CELE_T14B4.3 (VWFA domain-containing protein), Caenorhabditis elegans

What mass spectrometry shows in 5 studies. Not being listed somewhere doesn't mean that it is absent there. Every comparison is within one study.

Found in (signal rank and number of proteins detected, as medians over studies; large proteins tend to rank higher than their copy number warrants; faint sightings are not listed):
whole animal — no. 3100 of 6000 (1 study)
whole body — no. 3000 of 5100 (3 studies, 2900 to 3200)

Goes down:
metformin (100 mM) vs untreated, in wild-type worms [whole wild-type Caenorhabditis elegans worms grown on E. coli]: 1.5× (n=3)